## Uncharacterized protein YeaC (yeaC) in Bacillus subtilis

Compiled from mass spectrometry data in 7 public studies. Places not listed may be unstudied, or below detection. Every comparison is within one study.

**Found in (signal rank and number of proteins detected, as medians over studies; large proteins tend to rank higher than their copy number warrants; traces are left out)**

- pellicle biofilm: #1200 of 2500 (1 study)
- cultured cells: #1000 of 1700 (6 studies, 710 to 1300)

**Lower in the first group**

- Bacillus subtilis PY79 wild-type cells | 3% ethanol (60 min) vs untreated | 1.8× (n=3)
- Bacillus subtilis PY79 cells with stop codons in rsbRA and rsbS and deletion of other stressosome components | 3% ethanol (60 min) vs untreated, in rsbRA/rsbS stop-codon strain | 1.6× (n=3)